== TG 19:0_18:1_18:2 ==

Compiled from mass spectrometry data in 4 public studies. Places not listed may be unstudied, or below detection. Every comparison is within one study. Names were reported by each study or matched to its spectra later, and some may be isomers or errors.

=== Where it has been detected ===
• white adipose tissue (Homo sapiens) — 1 study
• adrenal gland (Mus musculus) — 1 study
• brown adipose tissue (Mus musculus) — 1 study
• kidney (Mus musculus) — 1 study
• liver (Mus musculus) — 1 study
• skeletal muscle (Mus musculus) — 1 study
• small intestine (Mus musculus) — 1 study
• testis (Mus musculus) — 1 study
• white adipose tissue (Mus musculus) — 1 study
• blood serum (Mus musculus) — 1 study
• adipose tissue (Mus musculus) — 1 study
• perigonadal white adipose tissue (Mus musculus) — 1 study